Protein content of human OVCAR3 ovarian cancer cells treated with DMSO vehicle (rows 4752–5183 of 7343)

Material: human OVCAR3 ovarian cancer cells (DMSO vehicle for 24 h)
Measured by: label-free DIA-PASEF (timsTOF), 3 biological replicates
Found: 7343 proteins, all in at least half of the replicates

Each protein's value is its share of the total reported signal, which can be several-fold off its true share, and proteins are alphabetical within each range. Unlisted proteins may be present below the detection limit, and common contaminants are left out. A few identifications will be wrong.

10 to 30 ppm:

| gene | description |
| --- | --- |
| AAGAB | Alpha- and gamma-adaptin-binding protein p34 |
| AAR2 | Protein AAR2 homolog |
| ABHD14B | Putative protein-lysine deacylase ABHD14B |
| ABHD17B | Alpha/beta hydrolase domain-containing protein 17B |
| ABTB1 | Ankyrin repeat and BTB/POZ domain-containing protein 1 |
| ACAD8 | Isobutyryl-CoA dehydrogenase, mitochondrial |
| ACTR1B | Beta-centractin |
| ACTR5 | Actin-related protein 5 |
| ACTR6 | Actin-related protein 6 |
| ADNP2 | Activity-dependent neuroprotector homeobox protein 2 |
| AEBP2 | Zinc finger protein AEBP2 |
| AK6 | Adenylate kinase isoenzyme 6 |
| AKAP11 | A-kinase anchor protein 11 |
| AKAP13 | A-kinase anchor protein 13 |
| ALAS1 | 5-aminolevulinate synthase, non-specific, mitochondrial |
| ALG12 | Dol-P-Man:Man(7)GlcNAc(2)-PP-Dol alpha-1,6-mannosyltransferase |
| AMBRA1 | Activating molecule in BECN1-regulated autophagy protein 1 |
| ANAPC4 | Anaphase-promoting complex subunit 4 |
| ANGEL2 | Protein angel homolog 2 |
| ANKH | Mineralization regulator ANKH |
| ANKMY2 | Ankyrin repeat and MYND domain-containing protein 2 |
| ANKRD13A | Ankyrin repeat domain-containing protein 13A |
| ANKRD40 | Ankyrin repeat domain-containing protein 40 |
| AP1AR | AP-1 complex-associated regulatory protein |
| ARAP1 | Arf-GAP with Rho-GAP domain, ANK repeat and PH domain-containing protein 1 |
| ARHGAP17 | Rho GTPase-activating protein 17 |
| ASPM | Abnormal spindle-like microcephaly-associated protein |
| ATAD3C | ATPase family AAA domain-containing protein 3C |
| ATF6B | Cyclic AMP-dependent transcription factor ATF-6 beta |
| ATG16L1 | Autophagy-related protein 16-1 |
| ATXN2 | Ataxin-2 |
| B4GALT7 | Beta-1,4-galactosyltransferase 7 |
| BAZ2B | Bromodomain adjacent to zinc finger domain protein 2B |
| BCAT1 | Branched-chain-amino-acid aminotransferase, cytosolic |
| BCCIP | BRCA2 and CDKN1A-interacting protein |
| BCOR | BCL-6 corepressor |
| BIN1 | Myc box-dependent-interacting protein 1 |
| BLM | RecQ-like DNA helicase BLM |
| BLOC1S2 | Biogenesis of lysosome-related organelles complex 1 subunit 2 |
| BOLA3 | BolA-like protein 3 |
| BORCS6 | BLOC-1-related complex subunit 6 |
| BRWD1 | Bromodomain and WD repeat-containing protein 1 |
| BUB1B | Mitotic checkpoint serine/threonine-protein kinase BUB1 beta |
| C18orf21 | UPF0711 protein C18orf21 |
| C19orf53 | Leydig cell tumor 10 kDa protein homolog |
| C2orf49 | Ashwin |
| CAMK2D | Calcium/calmodulin-dependent protein kinase type II subunit delta |
| CAMSAP3 | Calmodulin-regulated spectrin-associated protein 3 |
| CAP2 | Adenylyl cyclase-associated protein 2 |
| CARD19 | Caspase recruitment domain-containing protein 19 |
| CASP6 | Caspase-6 |
| CAVIN1 | Caveolae-associated protein 1 |
| CBX8 | Chromobox protein homolog 8 |
| CCDC25 | Coiled-coil domain-containing protein 25 |
| CCNH | Cyclin-H |
| CCPG1 | Cell cycle progression protein 1 |
| CCS | Copper chaperone for superoxide dismutase |
| CD109 | CD109 antigen |
| CDC123 | Translation initiation factor eIF2 assembly protein |
| CDC26 | Anaphase-promoting complex subunit CDC26 |
| CDCA5 | Sororin |
| CDKN2AIP | CDKN2A-interacting protein |
| CDS2 | Phosphatidate cytidylyltransferase 2 |
| CENPC | Centromere protein C |
| CENPU | Centromere protein U |
| CEP131 | Centrosomal protein of 131 kDa |
| CEP290 | Centrosomal protein of 290 kDa |
| CERT1 | Ceramide transfer protein |
| CFAP36 | Cilia- and flagella-associated protein 36 |
| CFAP418 | Cilia- and flagella-associated protein 418 |
| CHD6 | Chromodomain-helicase-DNA-binding protein 6 |
| CIAO2A | Cytosolic iron-sulfur assembly component 2A |
| CKAP2L | Cytoskeleton-associated protein 2-like |
| CLASRP | CLK4-associating serine/arginine rich protein |
| CLIP1 | CAP-Gly domain-containing linker protein 1 |
| CLN8 | Protein CLN8 |
| CLTCL1 | Clathrin heavy chain 2 |
| CNOT10 | CCR4-NOT transcription complex subunit 10 |
| CNPY4 | Protein canopy homolog 4 |
| COASY | Bifunctional coenzyme A synthase |
| COG8 | Conserved oligomeric Golgi complex subunit 8 |
| COL11A1 | Collagen alpha-1(XI) chain |
| COL5A1 | Collagen alpha-1(V) chain |
| COMMD10 | COMM domain-containing protein 10 |
| COMMD3 | COMM domain-containing protein 3 |
| CPQ | Carboxypeptidase Q |
| CRIM1 | Cysteine-rich motor neuron 1 protein |
| CRYZL1 | Quinone oxidoreductase-like protein 1 |
| CSPG4 | Chondroitin sulfate proteoglycan 4 |
| CSTF2T | Cleavage stimulation factor subunit 2 tau variant |
| CUL7 | Cullin-7 |
| CYB5D2 | Neuferricin |
| CYP2S1 | Cytochrome P450 2S1 |
| DAAM1 | Disheveled-associated activator of morphogenesis 1 |
| DBR1 | Lariat debranching enzyme |
| DCBLD1 | Discoidin, CUB and LCCL domain-containing protein 1 |
| DCPS | m7GpppX diphosphatase |
| DCTN4 | Dynactin subunit 4 |
| DDAH2 | Putative hydrolase DDAH2 |
| DDX20 | Probable ATP-dependent RNA helicase DDX20 |
| DHFR | Dihydrofolate reductase |
| DIS3L2 | DIS3-like exonuclease 2 |
| DPH5 | Diphthine methyl ester synthase |
| DPP9 | Dipeptidyl peptidase 9 |
| DR1 | Protein Dr1 |
| DRAP1 | Dr1-associated corepressor |
| DUS3L | tRNA-dihydrouridine(47) synthase [NAD(P)(+)]-like |
| DUSP11 | RNA/RNP complex-1-interacting phosphatase |
| DYSF | Dysferlin |
| EAPP | E2F-associated phosphoprotein |
| EGLN1 | Egl nine homolog 1 |
| EIF4H | Eukaryotic translation initiation factor 4H |
| ELL | RNA polymerase II elongation factor ELL |
| ELP2 | Elongator complex protein 2 |
| ENDOD1 | Endonuclease domain-containing 1 protein |
| ENPP1 | Ectonucleotide pyrophosphatase/phosphodiesterase family member 1 |
| ENTPD4 | Ectonucleoside triphosphate diphosphohydrolase 4 |
| EOGT | EGF domain-specific O-linked N-acetylglucosamine transferase |
| EPB41 | Protein 4.1 |
| EPB41L1 | Band 4.1-like protein 1 |
| EPB41L4B | Band 4.1-like protein 4B |
| EPS15L1 | Epidermal growth factor receptor substrate 15-like 1 |
| EPS8L2 | Epidermal growth factor receptor kinase substrate 8-like protein 2 |
| ERBB2 | Receptor tyrosine-protein kinase erbB-2 |
| ERCC4 | DNA repair endonuclease XPF |
| ESCO2 | N-acetyltransferase ESCO2 |
| F8 | Coagulation factor VIII |
| FADS3 | Fatty acid desaturase 3 |
| FAM111A | Serine protease FAM111A |
| FASTKD1 | FAST kinase domain-containing protein 1, mitochondrial |
| FBXO38 | F-box only protein 38 |
| FCF1 | rRNA-processing protein FCF1 homolog |
| FDX2 | Ferredoxin-2, mitochondrial |
| FGD4 | FYVE, RhoGEF and PH domain-containing protein 4 |
| FGFR1OP2 | FGFR1 oncogene partner 2 |
| FIGNL1 | Fidgetin-like protein 1 |
| FN1 | Fibronectin |
| FRRS1 | Ferric-chelate reductase 1 |
| FUT11 | GDP-fucose protein O-fucosyltransferase 4 |
| FYN | Tyrosine-protein kinase Fyn |
| GAK | Cyclin-G-associated kinase |
| GALNS | N-acetylgalactosamine-6-sulfatase |
| GCFC2 | Intron Large complex component GCFC2 |
| GET4 | Golgi to ER traffic protein 4 homolog |
| GINS3 | DNA replication complex GINS protein PSF3 |
| GIT1 | ARF GTPase-activating protein GIT1 |
| GK5 | Glycerol kinase 5 |
| GOLGA1 | Golgin subfamily A member 1 |
| GORASP1 | Golgi reassembly-stacking protein 1 |
| GRHL2 | Grainyhead-like protein 2 homolog |
| GRN | Progranulin |
| GRPEL2 | GrpE protein homolog 2, mitochondrial |
| GSS | Glutathione synthetase |
| GSTT1 | Glutathione S-transferase theta-1 |
| GTF2F2 | General transcription factor IIF subunit 2 |
| GUF1 | Translation factor GUF1, mitochondrial |
| GYG1 | Glycogenin-1 |
| GZF1 | GDNF-inducible zinc finger protein 1 |
| HAUS5 | HAUS augmin-like complex subunit 5 |
| HDHD2 | Haloacid dehalogenase-like hydrolase domain-containing protein 2 |
| HERPUD2 | Homocysteine-responsive endoplasmic reticulum-resident ubiquitin-like domain member 2 protein |
| HGH1 | Protein HGH1 homolog |
| HIRIP3 | HIRA-interacting protein 3 |
| HLA-E | HLA class I histocompatibility antigen, alpha chain E |
| HMMR | Hyaluronan mediated motility receptor |
| HOMER3 | Homer protein homolog 3 |
| HPD | 4-hydroxyphenylpyruvate dioxygenase |
| HPF1 | Histone PARylation factor 1 |
| HPS3 | BLOC-2 complex member HPS3 |
| ICE2 | Little elongation complex subunit 2 |
| IFT122 | Intraflagellar transport protein 122 homolog |
| IFT27 | Intraflagellar transport protein 27 homolog |
| IGBP1 | Immunoglobulin-binding protein 1 |
| IL27RA | Interleukin-27 receptor subunit alpha |
| ILKAP | Integrin-linked kinase-associated serine/threonine phosphatase 2C |
| INIP | SOSS complex subunit C |
| INTS12 | Integrator complex subunit 12 |
| IRF3 | Interferon regulatory factor 3 |
| ITPR1 | Inositol 1,4,5-trisphosphate-gated calcium channel ITPR1 |
| ITPRID2 | Protein ITPRID2 |
| KDM3A | Lysine-specific demethylase 3A |
| KHDRBS3 | KH domain-containing, RNA-binding, signal transduction-associated protein 3 |
| KIAA1671 | Uncharacterized protein KIAA1671 |
| KIF1C | Kinesin-like protein KIF1C |
| KIN | DNA/RNA-binding protein KIN17 |
| KLC2 | Kinesin light chain 2 |
| KLF12 | Krueppel-like factor 12 |
| KMT2C | Histone-lysine N-methyltransferase 2C |
| KNOP1 | Lysine-rich nucleolar protein 1 |
| KNTC1 | Kinetochore-associated protein 1 |
| LANCL2 | LanC-like protein 2 |
| LIMCH1 | LIM and calponin homology domains-containing protein 1 |
| LLGL2 | LLGL scribble cell polarity complex component 2 |
| LMO7 | LIM domain only protein 7 |
| LOXL4 | Lysyl oxidase homolog 4 |
| LPL | Lipoprotein lipase |
| LRP10 | Low-density lipoprotein receptor-related protein 10 |
| LRRFIP1 | Leucine-rich repeat flightless-interacting protein 1 |
| MANSC1 | MANSC domain-containing protein 1 |
| MAP3K20 | Mitogen-activated protein kinase kinase kinase 20 |
| MAPK8 | Mitogen-activated protein kinase 8 |
| MARCHF6 | E3 ubiquitin-protein ligase MARCHF6 |
| MBOAT2 | Membrane-bound glycerophospholipid O-acyltransferase 2 |
| MCTP2 | Multiple C2 and transmembrane domain-containing protein 2 |
| MCUB | Calcium uniporter regulatory subunit MCUb, mitochondrial |
| ME3 | NADP-dependent malic enzyme, mitochondrial |
| MED18 | Mediator of RNA polymerase II transcription subunit 18 |
| MED19 | Mediator of RNA polymerase II transcription subunit 19 |
| MED25 | Mediator of RNA polymerase II transcription subunit 25 |
| MEIS2 | Homeobox protein Meis2 |
| METTL16 | RNA N(6)-adenosine-methyltransferase METTL16 |
| MGMT | Methylated-DNA--protein-cysteine methyltransferase |
| MICA | MHC class I polypeptide-related sequence A |
| MICOS10 | MICOS complex subunit MIC10 |
| MICU1 | Calcium uptake protein 1, mitochondrial |
| MLLT1 | Protein ENL |
| MMGT1 | ER membrane protein complex subunit 5 |
| MNT | Max-binding protein MNT |
| MON1B | Vacuolar fusion protein MON1 homolog B |
| MPV17L2 | Mpv17-like protein 2 |
| MRPL33 | Large ribosomal subunit protein bL33m |
| MRPL36 | Large ribosomal subunit protein bL36m |
| MT-ND2 | NADH-ubiquinone oxidoreductase chain 2 |
| MTF2 | Metal-response element-binding transcription factor 2 |
| MYL6B | Myosin light chain 6B |
| MYSM1 | Deubiquitinase MYSM1 |
| NARF | Nuclear prelamin A recognition factor |
| NCDN | Neurochondrin |
| NCOA2 | Nuclear receptor coactivator 2 |
| NEK7 | Serine/threonine-protein kinase Nek7 |
| NES | Nestin |
| NHEJ1 | Non-homologous end-joining factor 1 |
| NLRX1 | NLR family member X1 |
| NOL4L | Nucleolar protein 4-like |
| NRDE2 | Nuclear exosome regulator NRDE2 |
| NUP42 | Nucleoporin NUP42 |
| NUS1 | Dehydrodolichyl diphosphate synthase complex subunit NUS1 |
| OAS3 | 2'-5'-oligoadenylate synthase 3 |
| OGFRL1 | Opioid growth factor receptor-like protein 1 |
| OSBPL3 | Oxysterol-binding protein-related protein 3 |
| OSTF1 | Osteoclast-stimulating factor 1 |
| OTULIN | Ubiquitin thioesterase otulin |
| PAFAH2 | Platelet-activating factor acetylhydrolase 2, cytoplasmic |
| PANK4 | 4'-phosphopantetheine phosphatase |
| PARP9 | Protein mono-ADP-ribosyltransferase PARP9 |
| PARVA | Alpha-parvin |
| PBK | Lymphokine-activated killer T-cell-originated protein kinase |
| PCBD1 | Pterin-4-alpha-carbinolamine dehydratase |
| PCIF1 | mRNA (2'-O-methyladenosine-N(6)-)-methyltransferase |
| PCNX3 | Pecanex-like protein 3 |
| PDCD2 | Programmed cell death protein 2 |
| PDCL3 | Phosducin-like protein 3 |
| PDSS2 | All trans-polyprenyl-diphosphate synthase PDSS2 |
| PGBD3 | PiggyBac transposable element-derived protein 3 |
| PGGT1B | Geranylgeranyl transferase type-1 subunit beta |
| PGP | Glycerol-3-phosphate phosphatase |
| PHF2 | Lysine-specific demethylase PHF2 |
| PHKG2 | Phosphorylase b kinase gamma catalytic chain, liver/testis isoform |
| PHRF1 | PHD and RING finger domain-containing protein 1 |
| PHYH | Phytanoyl-CoA dioxygenase, peroxisomal |
| PIAS4 | E3 SUMO-protein ligase PIAS4 |
| PIEZO1 | Piezo-type mechanosensitive ion channel component 1 |
| PIMREG | Protein PIMREG |
| PKMYT1 | Membrane-associated tyrosine- and threonine-specific cdc2-inhibitory kinase |
| PLA2G4A | Cytosolic phospholipase A2 |
| PLCB4 | 1-phosphatidylinositol 4,5-bisphosphate phosphodiesterase beta-4 |
| PLCD3 | 1-phosphatidylinositol 4,5-bisphosphate phosphodiesterase delta-3 |
| PLCH1 | 1-phosphatidylinositol 4,5-bisphosphate phosphodiesterase eta-1 |
| PLXNA2 | Plexin-A2 |
| PNPLA2 | Patatin-like phospholipase domain-containing protein 2 |
| PNPLA8 | Calcium-independent phospholipase A2-gamma |
| POLA2 | DNA polymerase alpha subunit B |
| POLG | DNA polymerase subunit gamma-1 |
| POLR1F | DNA-directed RNA polymerase I subunit RPA43 |
| POLR2G | DNA-directed RNA polymerase II subunit RPB7 |
| POLR2K | DNA-directed RNA polymerases I, II, and III subunit RPABC4 |
| POLR3H | DNA-directed RNA polymerase III subunit RPC8 |
| POMGNT2 | Protein O-linked-mannose beta-1,4-N-acetylglucosaminyltransferase 2 |
| POMP | Proteasome maturation protein |
| PPM1A | Protein phosphatase 1A |
| PPP1R2 | Protein phosphatase inhibitor 2 |
| PPP1R7 | Protein phosphatase 1 regulatory subunit 7 |
| PRCC | Proline-rich protein PRCC |
| PRIM2 | DNA primase large subunit |
| PRMT3 | Protein arginine N-methyltransferase 3 |
| PRR12 | Proline-rich protein 12 |
| PRRC2B | Protein PRRC2B |
| PSMG4 | Proteasome assembly chaperone 4 |
| PTCD1 | Pentatricopeptide repeat-containing protein 1, mitochondrial |
| PTP4A1 | Protein tyrosine phosphatase type IVA 1 |
| PTPRA | Receptor-type tyrosine-protein phosphatase alpha |
| PTPRS | Receptor-type tyrosine-protein phosphatase S |
| PUS7L | Pseudouridylate synthase PUS7L |
| RABGAP1 | Rab GTPase-activating protein 1 |
| RABGGTB | Geranylgeranyl transferase type-2 subunit beta |
| RAC2 | Ras-related C3 botulinum toxin substrate 2 |
| RALGAPB | Ral GTPase-activating protein subunit beta |
| RANBP3 | Ran-binding protein 3 |
| RBPMS2 | RNA-binding protein with multiple splicing 2 |
| RDH10 | Retinol dehydrogenase 10 |
| REEP3 | Receptor expression-enhancing protein 3 |
| RFFL | E3 ubiquitin-protein ligase rififylin |
| RHBDD2 | Rhomboid domain-containing protein 2 |
| RHOB | Rho-related GTP-binding protein RhoB |
| RMND5A | E3 ubiquitin-protein transferase RMND5A |
| RNF149 | E3 ubiquitin-protein ligase RNF149 |
| RNF170 | E3 ubiquitin-protein ligase RNF170 |
| RPIA | Ribose-5-phosphate isomerase |
| RPTOR | Regulatory-associated protein of mTOR |
| RXRB | Retinoic acid receptor RXR-beta |
| RYBP | RING1 and YY1-binding protein |
| SAAL1 | Protein SAAL1 |
| SBF1 | Myotubularin-related protein 5 |
| SBNO1 | Protein strawberry notch homolog 1 |
| SCAI | Protein SCAI |
| SCRN2 | Secernin-2 |
| SEC24D | Protein transport protein Sec24D |
| SELENOI | Ethanolaminephosphotransferase 1 |
| SEMA3B | Semaphorin-3B |
| SENP7 | Sentrin-specific protease 7 |
| SEPTIN6 | Septin-6 |
| SERPINB1 | Leukocyte elastase inhibitor |
| SERPINB5 | Serpin B5 |
| SERPINB6 | Serpin B6 |
| SETX | Probable helicase senataxin |
| SEZ6L2 | Seizure 6-like protein 2 |
| SGPP1 | Sphingosine-1-phosphate phosphatase 1 |
| SH3GL1 | Endophilin-A2 |
| SHOC2 | Leucine-rich repeat protein SHOC-2 |
| SHPK | Sedoheptulokinase |
| SLC11A2 | Natural resistance-associated macrophage protein 2 |
| SLC1A4 | Neutral amino acid transporter A |
| SLC25A33 | Solute carrier family 25 member 33 |
| SLC35F6 | Solute carrier family 35 member F6 |
| SLC44A2 | Choline transporter-like protein 2 |
| SMG8 | Nonsense-mediated mRNA decay factor SMG8 |
| SMN1 | Survival motor neuron protein |
| SMURF2 | E3 ubiquitin-protein ligase SMURF2 |
| SNX13 | Sorting nexin-13 |
| SORBS2 | Sorbin and SH3 domain-containing protein 2 |
| SORBS3 | Vinexin |
| SPAG7 | Sperm-associated antigen 7 |
| SPC25 | Kinetochore protein Spc25 |
| SRA1 | Steroid receptor RNA activator 1 |
| SRGAP2 | SLIT-ROBO Rho GTPase-activating protein 2 |
| SSBP1 | Single-stranded DNA-binding protein, mitochondrial |
| SSBP3 | Single-stranded DNA-binding protein 3 |
| STK3 | Serine/threonine-protein kinase 3 |
| STRIP1 | Striatin-interacting protein 1 |
| STX17 | Syntaxin-17 |
| STX8 | Syntaxin-8 |
| SUMO3 | Small ubiquitin-related modifier 3 |
| SUPT7L | STAGA complex 65 subunit gamma |
| TAF1B | TATA box-binding protein-associated factor RNA polymerase I subunit B |
| TAF8 | Transcription initiation factor TFIID subunit 8 |
| TBC1D23 | TBC1 domain family member 23 |
| TBC1D31 | TBC1 domain family member 31 |
| TBC1D5 | TBC1 domain family member 5 |
| TCEAL4 | Transcription elongation factor A protein-like 4 |
| TCF4 | Transcription factor 4 |
| TCP11L1 | T-complex protein 11-like protein 1 |
| TCTN3 | Tectonic-3 |
| TES | Testin |
| TEX30 | Testis-expressed protein 30 |
| TGFBRAP1 | Transforming growth factor-beta receptor-associated protein 1 |
| TGS1 | Trimethylguanosine synthase |
| THUMPD3 | tRNA (guanine(6)-N(2))-methyltransferase THUMP3 |
| TK2 | Thymidine kinase 2, mitochondrial |
| TKFC | Triokinase/FMN cyclase |
| TLE1 | Transducin-like enhancer protein 1 |
| TMBIM6 | Bax inhibitor 1 |
| TMEM128 | Transmembrane protein 128 |
| TMEM59 | Transmembrane protein 59 |
| TNFRSF10A | Tumor necrosis factor receptor superfamily member 10A |
| TOR3A | Torsin-3A |
| TRAPPC11 | Trafficking protein particle complex subunit 11 |
| TRIM3 | Tripartite motif-containing protein 3 |
| TRIM56 | E3 ubiquitin-protein ligase TRIM56 |
| TRIOBP | TRIO and F-actin-binding protein |
| TRIP10 | Cdc42-interacting protein 4 |
| TRMT2A | tRNA (uracil-5-)-methyltransferase homolog A |
| TRPM4 | Transient receptor potential cation channel subfamily M member 4 |
| TRUB2 | Pseudouridylate synthase TRUB2, mitochondrial |
| TSC22D1 | TSC22 domain family protein 1 |
| TTC28 | Tetratricopeptide repeat protein 28 |
| TTI1 | TELO2-interacting protein 1 homolog |
| TTLL12 | Tubulin--tyrosine ligase-like protein 12 |
| TXLNG | Gamma-taxilin |
| TYSND1 | Peroxisomal leader peptide-processing protease |
| UBAC2 | Ubiquitin-associated domain-containing protein 2 |
| UBE2L6 | Ubiquitin/ISG15-conjugating enzyme E2 L6 |
| UBE2R2 | Ubiquitin-conjugating enzyme E2 R2 |
| UBE2V1 | Ubiquitin-conjugating enzyme E2 variant 1 |
| UBE2Z | Ubiquitin-conjugating enzyme E2 Z |
| UCKL1 | Uridine-cytidine kinase-like 1 |
| UIMC1 | BRCA1-A complex subunit RAP80 |
| USP12 | Ubiquitin carboxyl-terminal hydrolase 12 |
| USP15 | Ubiquitin carboxyl-terminal hydrolase 15 |
| USP19 | Ubiquitin carboxyl-terminal hydrolase 19 |
| USP54 | Ubiquitin carboxyl-terminal hydrolase 54 |
| UTP23 | rRNA-processing protein UTP23 homolog |
| UXT | Protein UXT |
| VASN | Vasorin |
| VCPIP1 | Deubiquitinating protein VCPIP1 |
| VPS26B | Vacuolar protein sorting-associated protein 26B |
| VPS28 | Vacuolar protein sorting-associated protein 28 homolog |
| VPS35L | VPS35 endosomal protein-sorting factor-like |
| VPS52 | Vacuolar protein sorting-associated protein 52 homolog |
| WASHC2C | WASH complex subunit 2C |
| WBP4 | WW domain-binding protein 4 |
| WDR45B | WD repeat domain phosphoinositide-interacting protein 3 |
| WRN | Bifunctional 3'-5' exonuclease/ATP-dependent helicase WRN |
| WWC2 | Protein WWC2 |
| WWP2 | NEDD4-like E3 ubiquitin-protein ligase WWP2 |
| YPEL5 | Protein yippee-like 5 |
| YTHDC2 | 3'-5' RNA helicase YTHDC2 |
| ZBTB11 | Zinc finger and BTB domain-containing protein 11 |
| ZBTB4 | Zinc finger and BTB domain-containing protein 4 |
| ZC3HAV1L | Zinc finger CCCH-type antiviral protein 1-like |
| ZFP64 | Zinc finger protein 64 |
| ZFTRAF1 | Zinc finger TRAF-type-containing protein 1 |
| ZKSCAN8 | Zinc finger protein with KRAB and SCAN domains 8 |
| ZMYM1 | Zinc finger MYM-type protein 1 |
| ZNF217 | Zinc finger protein 217 |
| ZNF318 | Zinc finger protein 318 |
| ZNF507 | Zinc finger protein 507 |
| ZNF746 | Zinc finger protein 746 |
| ZNF771 | Zinc finger protein 771 |
| ZNF800 | Zinc finger protein 800 |
| ZNF830 | Zinc finger protein 830 |
| ZPR1 | Zinc finger protein ZPR1 |
| ZWINT | Outer kinetochore KNL1 complex subunit ZWINT |